# Caenorhabditis elegans ampd-1 (AMP deaminase)

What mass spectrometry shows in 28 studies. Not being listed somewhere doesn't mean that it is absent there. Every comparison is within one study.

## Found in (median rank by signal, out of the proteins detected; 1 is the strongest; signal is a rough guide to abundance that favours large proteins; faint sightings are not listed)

- young adult — #440 of 4900 (3 studies, 400 to 700)
- larva — #390 of 3300 (1 study)
- whole animal — #480 of 4700 (4 studies, 400 to 730)
- intestine — #380 of 2100 (1 study)
- dauer larva — #470 of 3100 (1 study)
- whole organism — #620 of 3800 (7 studies, 350 to 960)
- whole body — #730 of 4900 (6 studies, 510 to 890)
- gonad — #920 of 2500 (1 study)
- adult worm — #910 of 2100 (1 study)
- whole worm — #860 of 1400 (1 study)
- L4 larva — #980 of 1700 (1 study)

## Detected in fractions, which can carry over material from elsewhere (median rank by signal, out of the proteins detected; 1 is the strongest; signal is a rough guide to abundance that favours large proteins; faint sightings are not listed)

- whole-animal lysate, soluble fraction — #330 of 4000 (1 study)
- whole animal, insoluble fraction — #390 of 3900 (1 study)

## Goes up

- single whole adult Caenorhabditis elegans worms | adult day 5 vs adult day 1 | 1.6x (n=11)
- soluble fraction of lysate from non-synchronized hsp-17 deletion Caenorhabditis elegans heated at 37 °C | added Sip1 vs no added chaperone | 1.7x (n=4)
- whole adult Caenorhabditis elegans worms fed E. coli HT115 | tif-1A RNAi vs control RNAi at adult day 12 | 1.7x (n=5)

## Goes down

- single whole adult Caenorhabditis elegans worms | adult day 10 vs adult day 1 | 1.6x (n=10)
- single whole adult Caenorhabditis elegans worms | adult day 10 vs adult day 5 | 2.6x (n=10)
- insoluble protein aggregates from Caenorhabditis elegans | day 6 vs day 0, wild type | 2x (n=3)
- whole adult C. elegans worms | day 15 vs day 1 of adulthood, wild type | 1.6x (n=4)
- whole adult Caenorhabditis elegans worms fed E. coli HT115 | adult day 12 vs adult day 2, both control RNAi | 1.8x (n=5)
- whole 4-day-old adult Caenorhabditis elegans EG1285 unc-47p::GFP GABAergic reporter worms | 200 µg/mL silica nanoparticles vs water mock control | 1.9x (n=6)

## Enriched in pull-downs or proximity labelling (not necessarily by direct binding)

- streptavidin pull-downs from L4-stage Caenorhabditis elegans worms grown on OP50 with biotin at 25 C | MSTR-1::TurboID pull-down vs wild-type N2 (no TurboID) | 2.6x (n=3)
- streptavidin pull-downs of biotinylated proteins from whole Caenorhabditis elegans animals | DAF-16::TurboID pull-down vs control line pull-down, wild-type background | 30x (n=3)

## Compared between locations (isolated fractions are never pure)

- Caenorhabditis elegans | gonad vs intestine, single-worm tissue | 4.7x lower (n=6)
- Caenorhabditis elegans | gonad vs intestine, tissue pooled from five worms | 4x lower (n=4)